**Mycolicibacterium smegmatis MSMEG_3544 Luciferase-like domain-containing protein**

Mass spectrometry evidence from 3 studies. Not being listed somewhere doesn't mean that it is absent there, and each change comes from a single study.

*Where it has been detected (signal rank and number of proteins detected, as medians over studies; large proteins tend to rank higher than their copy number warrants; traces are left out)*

- cultured cells [no. 590 of 3600 (3 studies, 470 to 2100)]

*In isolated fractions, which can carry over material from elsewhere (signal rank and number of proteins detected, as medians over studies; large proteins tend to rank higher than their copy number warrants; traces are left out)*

- cultured cells, ribosomes [no. 660 of 3100 (1 study)]

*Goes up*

- zinc-limited vs zinc-replete medium — Mycolicibacterium smegmatis mc2155 wild-type cultures — quantified only in WT zinc-limited (n=3)